== GAPA (Glyceraldehyde-3-phosphate dehydrogenase A, chloroplastic) in Chlamydomonas reinhardtii [P50362] ==

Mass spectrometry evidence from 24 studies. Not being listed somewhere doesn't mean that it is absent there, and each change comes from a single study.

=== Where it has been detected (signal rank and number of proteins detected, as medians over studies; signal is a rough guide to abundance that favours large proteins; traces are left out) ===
cultured cells | no. 11 of 2600 (18 studies, middle half 7 to 20)

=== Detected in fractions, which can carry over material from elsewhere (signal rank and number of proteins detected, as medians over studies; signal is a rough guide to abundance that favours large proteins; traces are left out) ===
cultured cells, membranes | no. 48 of 1800 (1 study)
cultured cells, thylakoids | no. 72 of 2200 (1 study)
cultured cells, culture medium | no. 55 of 690 (1 study)
chloroplasts, low-density membrane | no. 33 of 210 (1 study)
cilia | no. 100 of 1100 (1 study)
chloroplasts, thylakoid membranes | no. 75 of 380 (1 study)
cultured cells, thylakoid membranes | no. 210 of 1300 (1 study)
thylakoids, BN-PAGE gel region | no. 190 of 820 (1 study)

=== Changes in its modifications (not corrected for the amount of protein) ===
S320 phosphorylation (P50362): high light for 24 h vs normal light [Chlamydomonas reinhardtii cells grown photoautotrophically in TP medium (strains CC-124, CC-125 and CC-4375 IFT46::YFP)]: 5.5× higher (n=12)